Bos taurus Carboxylic ester hydrolase (BREH1)

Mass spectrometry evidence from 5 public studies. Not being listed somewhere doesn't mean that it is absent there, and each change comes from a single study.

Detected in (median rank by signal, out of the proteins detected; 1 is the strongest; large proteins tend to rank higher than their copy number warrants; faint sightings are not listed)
- kidney | rank 54 of 5200 (1 study)
- rumen epithelium | rank 270 of 3000 (1 study)
- anterior pituitary | rank 480 of 3800 (1 study)
- arcuate nucleus | rank 2700 of 4300 (1 study)

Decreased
- anterior pituitary gland of 21-week-old Angus heifer calves | high plane of nutrition vs moderate plane of nutrition | 2-fold (n=12)

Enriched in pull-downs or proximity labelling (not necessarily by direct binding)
- immunoprecipitates from bovine testis | anti-alpha4s pull-down vs OX8 control antibody pull-down | 11-fold (n=4)